Protein content of human normal lung tissue adjacent to non-small cell lung tumours [1-242 of 5821]

Pieces of lung resected next to non-small cell lung tumours were homogenized whole, digested with trypsin and measured by label-free data-independent mass spectrometry. This tumour-adjacent tissue serves as the non-cancerous reference for the tumours from the same patients. Lung is a highly vascular organ, so whole-tissue extracts carry a large share of blood and plasma proteins.

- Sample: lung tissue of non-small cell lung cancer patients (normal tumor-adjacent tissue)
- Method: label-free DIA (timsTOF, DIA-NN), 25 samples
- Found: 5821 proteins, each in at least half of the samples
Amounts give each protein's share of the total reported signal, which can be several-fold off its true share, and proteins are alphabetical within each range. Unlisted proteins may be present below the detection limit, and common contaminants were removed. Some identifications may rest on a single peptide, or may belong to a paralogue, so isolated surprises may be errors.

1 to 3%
- Actin, cytoplasmic 1 (ACTB/ACTG1/ACTG2/…) [P60709]
- Albumin (ALB) [P02768]
- Histone H2AX (H2AX/H2AC21) [P16104]
- Histone H2B type F-S (H2BC12L/H2BC26/H2BC1) [P57053]
- Histone H3.1 (H3C1/H3C15) [P68431]
- Histone H4 (H4C1) [P62805]
- Hemoglobin subunit beta (HBB) [P68871]
- Hemoglobin subunit delta (HBD/HBB) [P02042]
- Hemoglobin subunit zeta (HBZ/HBA1) [P02008]

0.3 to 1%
- Actin, gamma-enteric smooth muscle (ACTG2/ACTA1) [P63267]
- All-trans-retinol dehydrogenase [NAD(+)] ADH1B (ADH1B/ADH1C) [P00325]
- Neuroblast differentiation-associated protein AHNAK (AHNAK) [Q09666]
- Annexin A2 (ANXA2) [P07355]
- Annexin A5 (ANXA5) [P08758]
- Amine oxidase [copper-containing] 3 (AOC3) [Q16853]
- Apolipoprotein A-I (APOA1) [P02647]
- ATP synthase F(1) complex subunit alpha, mitochondrial (ATP5F1A) [P25705]
- Carbonic anhydrase 1 (CA1) [P00915]
- Collagen alpha-1(VI) chain (COL6A1) [P12109]
- Collagen alpha-2(VI) chain (COL6A2) [P12110]
- Collagen alpha-3(VI) chain (COL6A3) [P12111]
- Cathepsin D (CTSD) [P07339]
- Decorin (DCN) [P07585]
- Alpha-enolase (ENO1) [P06733]
- Filamin-A (FLNA) [P21333]
- Glyceraldehyde-3-phosphate dehydrogenase (GAPDH) [P04406]
- Histone H1.4 (H1-4/H1-3/H1-2/…) [P10412]
- Hemoglobin subunit alpha (HBA1) [P69905]
- Haptoglobin (HP/HPR) [P00738]
- Hemopexin (HPX) [P02790]
- Immunoglobulin heavy constant alpha 1 (IGHA1) [P01876]
- Immunoglobulin heavy constant gamma 2 (IGHG2/IGHG3/IGHG4) [P01859]
- Immunoglobulin heavy constant gamma 3 (IGHG3) [P01860]
- Galectin-1 (LGALS1) [P09382]
- Prelamin-A/C (LMNA) [P02545]
- Lumican (LUM) [P51884]
- Myosin regulatory light chain 12B (MYL12B/MYL9) [O14950]
- Immunoglobulin gamma-1 heavy chain (P0DOX5)
- Profilin-1 (PFN1) [P07737]
- Peptidyl-prolyl cis-trans isomerase A (PPIA) [P62937]
- Peroxiredoxin-2 (PRDX2) [P32119]
- Ubiquitin-ribosomal protein eS31 fusion protein (RPS27A) [P62979]
- Protein S100-A4 (S100A4) [P26447]
- Protein S100-A6 (S100A6) [P06703]
- Alpha-1-antitrypsin (SERPINA1) [P01009]
- Serotransferrin (TF) [P02787]
- Protein-glutamine gamma-glutamyltransferase 2 (TGM2) [P21980]
- Vimentin (VIM) [P08670]
- 14-3-3 protein theta (YWHAQ/YWHAB/SFN/…) [P27348]

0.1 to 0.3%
- Alpha-2-macroglobulin (A2M) [P01023]
- Alpha-actinin-4 (ACTN4/ACTN1) [O43707]
- Advanced glycosylation end product-specific receptor (AGER) [Q15109]
- Aldehyde dehydrogenase, mitochondrial (ALDH2) [P05091]
- Fructose-bisphosphate aldolase A (ALDOA) [P00883]
- Annexin A1 (ANXA1) [P04083]
- Annexin A3 (ANXA3) [P12429]
- Annexin A6 (ANXA6) [P08133]
- Serum amyloid P-component (APCS) [P02743]
- Apolipoprotein A-II (APOA2) [P02652]
- Beta-2-glycoprotein 1 (APOH) [P02749]
- ADP-ribosylation factor 3 (ARF3/ARF1) [P61204]
- ADP-ribosylation factor 4 (ARF4/ARF3/ARF1/…) [P18085]
- ATP synthase F(1) complex subunit beta, mitochondrial (ATP5F1B) [P06576]
- Biglycan (BGN) [P21810]
- Flavin reductase (NADPH) (BLVRB) [P30043]
- Complement C3 (C3) [P01024]
- Carbonic anhydrase 2 (CA2) [P00918]
- Catalase (CAT) [P04040]
- Caveolin-1 (CAV1) [Q03135]
- Caveolin-3 (CAV3/CAV1) [P56539]
- Caveolae-associated protein 1 (CAVIN1) [Q6NZI2]
- Liver carboxylesterase 1 (CES1) [P23141]
- Cofilin-1 (CFL1/CFL2) [P23528]
- Cytochrome c oxidase subunit 5B, mitochondrial (COX5B) [P10606]
- Neutrophil defensin 1 (DEFA1) [P59665]
- Dihydropyrimidinase-related protein 2 (DPYSL2) [Q16555]
- Elongation factor 1-alpha 1 (EEF1A1) [P68104]
- Elongation factor 2 (EEF2/EFTUD2) [P13639]
- EH domain-containing protein 2 (EHD2) [Q9NZN4]
- Ezrin (EZR/MSN/RDX) [P15311]
- Fibrinogen alpha chain (FGA) [P02671]
- Fibrinogen beta chain (FGB) [P02675]
- Fibrinogen gamma chain (FGG) [P02679]
- Filamin-B (FLNB/FLNA/FLNC) [O75369]
- Fibronectin (FN1) [P02751]
- Transmembrane glycoprotein NMB (GPNMB) [Q14956]
- Gelsolin (GSN) [P06396]
- Glutathione S-transferase P (GSTP1) [P09211]
- Histone H1.0 (H1-0) [P07305]
- Histone H2A type 1-B/E (H2AC4/H2AC18/H2AC25) [P04908]
- Histone H2A.Z (H2AZ1/H2AZ2) [P0C0S5]
- Histone H2B type 3-B (H2BC26) [Q8N257]
- Heterogeneous nuclear ribonucleoproteins A2/B1 (HNRNPA2B1) [P22626]
- Heat shock protein HSP 90-beta (HSP90AB1) [P08238]
- Endoplasmin (HSP90B1) [P14625]
- Endoplasmic reticulum chaperone BiP (HSPA5) [P11021]
- Heat shock cognate 71 kDa protein (HSPA8) [P11142]
- Heat shock protein beta-1 (HSPB1) [P04792]
- Immunoglobulin heavy constant gamma 4 (IGHG4) [P01861]
- Immunoglobulin kappa constant (IGKC) [P01834]
- Immunoglobulin kappa variable 3-11 (IGKV3-11) [P04433]
- Immunoglobulin kappa variable 3-20 (IGKV3-20) [P01619]
- Immunoglobulin lambda constant 2 (IGLC2/IGLC3) [P0DOY2]
- Keratin, type I cytoskeletal 18 (KRT18/KRT19) [P05783]
- Keratin, type I cytoskeletal 19 (KRT19) [P08727]
- Keratin, type II cytoskeletal 7 (KRT7) [P08729]
- Keratin, type II cytoskeletal 8 (KRT8) [P05787]
- Plastin-2 (LCP1/PLS3) [P13796]
- L-lactate dehydrogenase A chain (LDHA) [P00338]
- L-lactate dehydrogenase B chain (LDHB) [P07195]
- Galectin-3 (LGALS3) [P17931]
- Lysozyme C (LYZ) [P61626]
- Moesin (MSN) [P26038]
- Myosin-10 (MYH10/MYH11) [P35580]
- Myosin-9 (MYH9) [P35579]
- Myosin light polypeptide 6 (MYL6) [P60660]
- Myosin light chain 6B (MYL6B/MYL6) [P14649]
- Napsin-A (NAPSA) [O96009]
- Mimecan (OGN) [P20774]
- Alpha-1-acid glycoprotein 1 (ORM1) [P02763]
- Immunoglobulin lambda-1 light chain (P0DOX8)
- Parkinson disease protein 7 (PARK7) [Q99497]
- Protein disulfide-isomerase A3 (PDIA3) [P30101]
- Phosphatidylethanolamine-binding protein 1 (PEBP1) [P30086]
- Phosphoglycerate kinase 1 (PGK1) [P00558]
- Pyruvate kinase PKM (PKM) [P14618]
- Peptidyl-prolyl cis-trans isomerase B (PPIB) [P23284]
- Peroxiredoxin-1 (PRDX1) [Q06830]
- Peroxiredoxin-5, mitochondrial (PRDX5) [P30044]
- Peroxiredoxin-6 (PRDX6) [P30041]
- Prolargin (PRELP) [P51888]
- Ras-related C3 botulinum toxin substrate 2 (RAC2/RAC3/RAC1) [P15153]
- GTP-binding nuclear protein Ran (RAN) [P62826]
- Ras-related protein Rap-1b (RAP1B/RAP1A) [P61224]
- Rho-related GTP-binding protein RhoC (RHOC/RHOA) [P08134]
- Protein S100-A11 (S100A11) [P31949]
- Protein S100-A8 (S100A8) [P05109]
- Protein S100-A9 (S100A9) [P06702]
- Methanethiol oxidase (SELENBP1) [Q13228]
- Alpha-1-antichymotrypsin (SERPINA3) [P01011]
- Pulmonary surfactant-associated protein A2 (SFTPA2/SFTPA1) [Q8IWL1]
- ADP/ATP translocase 2 (SLC25A5/SLC25A4/SLC25A6/…) [P05141]
- Band 3 anion transport protein (SLC4A1) [P02730]
- Stomatin (STOM) [P27105]
- Transgelin (TAGLN) [Q01995]
- Transgelin-2 (TAGLN2) [P37802]
- Transketolase (TKT) [P29401]
- Triosephosphate isomerase (TPI1) [P60174]
- Tropomyosin alpha-4 chain (TPM4) [P67936]
- Tryptase beta-2 (TPSB2/TPSAB1) [P20231]
- Heat shock protein 75 kDa, mitochondrial (TRAP1) [Q12931]
- Transthyretin (TTR) [P02766]
- Tubulin alpha-1C chain (TUBA1C) [Q9BQE3]
- Tubulin alpha-3E chain (TUBA3E/TUBA1C) [Q6PEY2]
- Tubulin alpha-4A chain (TUBA4A/TUBA3E/TUBA1C/…) [P68366]
- Tubulin alpha chain-like 3 (TUBAL3/TUBA4A/TUBA3E/…) [A6NHL2]
- Tubulin beta chain (TUBB/TUBB4B/TUBB2A/…) [P07437]
- Tubulin beta-4A chain (TUBB4A/TUBB/TUBB4B/…) [P04350]
- Vinculin (VCL) [P18206]
- Vitronectin (VTN) [P04004]
- 14-3-3 protein epsilon (YWHAE) [P62258]
- 14-3-3 protein zeta/delta (YWHAZ) [P63104]

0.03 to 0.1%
- Adenylate kinase isoenzyme 1 (AK1) [P00568]
- Aldehyde dehydrogenase 1A1 (ALDH1A1) [P00352]
- Annexin A4 (ANXA4) [P09525]
- Apolipoprotein A-IV (APOA4) [P06727]
- Rho GDP-dissociation inhibitor 2 (ARHGDIB) [P52566]
- Actin-related protein 2/3 complex subunit 3 (ARPC3) [O15145]
- Acid ceramidase (ASAH1) [Q13510]
- Calmodulin-1 (CALM1/CALM2/CALM3) [P0DP23]
- Calreticulin (CALR) [P27797]
- Adenylyl cyclase-associated protein 1 (CAP1) [Q01518]
- Caveolae-associated protein 2 (CAVIN2) [O95810]
- CD59 glycoprotein (CD59) [P13987]
- Chloride intracellular channel protein 1 (CLIC1) [O00299]
- Clusterin (CLU) [P10909]
- Cytochrome c oxidase subunit 4 isoform 1, mitochondrial (COX4I1) [P13073]
- Dihydropyrimidinase-related protein 1 (CRMP1/DPYSL3/DPYSL2) [Q14194]
- Citrate synthase, mitochondrial (CS) [O75390]
- Cystatin-B (CSTB) [P04080]
- Epoxide hydrolase 1 (EPHX1) [P07099]
- Epiplakin (EPPK1/PLEC) [P58107]
- Fatty acid-binding protein 5 (FABP5) [Q01469]
- Four and a half LIM domains protein 1 (FHL1) [Q13642]
- Peptidyl-prolyl cis-trans isomerase FKBP1A (FKBP1A) [P62942]
- Rab GDP dissociation inhibitor alpha (GDI1/GDI2) [P31150]
- Glutathione S-transferase omega-1 (GSTO1) [P78417]
- Histone H1.5 (H1-5) [P16401]
- HLA class II histocompatibility antigen, DR alpha chain (HLA-DRA) [P01903]
- HLA class II histocompatibility antigen, DRB1 beta chain (HLA-DRB1/HLA-DPB1) [P01911]
- Heterogeneous nuclear ribonucleoprotein U (HNRNPU) [Q00839]
- Heat shock protein HSP 90-alpha (HSP90AA1/HSP90AB1/HSP90AB4P/…) [P07900]
- Heat shock 70 kDa protein 1A (HSPA1A/HSPA1B) [P0DMV8]
- Heat shock 70 kDa protein 1-like (HSPA1L) [P34931]
- Heat shock 70 kDa protein 6 (HSPA6/HSPA1L) [P17066]
- 60 kDa heat shock protein, mitochondrial (HSPD1) [P10809]
- 10 kDa heat shock protein, mitochondrial (HSPE1) [P61604]
- Immunoglobulin heavy constant mu (IGHM) [P01871]
- Core histone macro-H2A.1 (MACROH2A1) [O75367]
- Malate dehydrogenase, cytoplasmic (MDH1) [P40925]
- Macrophage migration inhibitory factor (MIF) [P14174]
- Cytochrome c oxidase subunit 2 (MT-CO2) [P00403]
- Nucleolin (NCL) [P19338]
- Olfactomedin-like protein 1 (OLFML1) [Q6UWY5]
- Protein disulfide-isomerase (P4HB) [P07237]
- Prohibitin 1 (PHB1) [P35232]
- Plectin (PLEC) [Q15149]
- Periostin (POSTN) [Q15063]
- Periplakin (PPL) [O60437]
- Ras-related protein Rab-11B (RAB11B) [Q15907]
- Ras-related protein Rab-1A (RAB1A/RAB1B) [P62820]
- Ras-related protein Rab-35 (RAB35) [Q15286]
- Ras-related protein Rab-7a (RAB7A) [P51149]
- Ras-related C3 botulinum toxin substrate 3 (RAC3/RAC1) [P60763]
- Ras-related protein Rap-1b-like protein (RAP1BL/RAP1B/RAP1A) [A6NIZ1]
- Large ribosomal subunit protein uL1 (RPL10A) [P62906]
- Large ribosomal subunit protein uL14 (RPL23) [P62829]
- Large ribosomal subunit protein uL23 (RPL23A) [P62750]
- Large ribosomal subunit protein uL4 (RPL4) [P36578]
- Large ribosomal subunit protein eL6 (RPL6) [Q02878]
- Large ribosomal subunit protein uL30 (RPL7) [P18124]
- Small ribosomal subunit protein uS5 (RPS2) [P15880]
- Small ribosomal subunit protein eS25 (RPS25) [P62851]
- Small ribosomal subunit protein eS4, Y isoform 1 (RPS4Y1/RPS4X) [P22090]
- Small ribosomal subunit protein uS4 (RPS9) [P46781]
- Protein S100-A10 (S100A10) [P60903]
- Antithrombin-III (SERPINC1) [P01008]
- Solute carrier family 25 member 3 (SLC25A3) [Q00325]
- Superoxide dismutase [Cu-Zn] (SOD1) [P00441]
- Superoxide dismutase [Mn], mitochondrial (SOD2) [P04179]
- Spectrin alpha chain, non-erythrocytic 1 (SPTAN1) [Q13813]
- Spectrin beta chain, non-erythrocytic 1 (SPTBN1) [Q01082]
- Sorcin (SRI) [P30626]
- Transforming growth factor-beta-induced protein ig-h3 (TGFBI) [Q15582]
- Talin-1 (TLN1) [Q9Y490]
- Thymosin beta-4 (TMSB4X) [P62328]
- Tropomyosin beta chain (TPM2) [P07951]
- Tropomyosin alpha-3 chain (TPM3) [P06753]
- Tubulin beta-4B chain (TUBB4B) [P68371]
- Synaptic vesicle membrane protein VAT-1 homolog (VAT1) [Q99536]
- Transitional endoplasmic reticulum ATPase (VCP) [P55072]
- 14-3-3 protein beta/alpha (YWHAB) [P31946]

Haemoglobin chains, albumin, immunoglobulins, transferrin and haptoglobin rank near the top, reflecting blood and plasma trapped in the richly perfused alveolar tissue. Alongside them are histones, cytoskeletal proteins and stromal matrix proteins such as collagen VI, lumican and decorin. Lung-typical markers such as the caveolae protein CAVIN1, the endothelial amine oxidase AOC3 and alcohol dehydrogenase ADH1B are also prominent.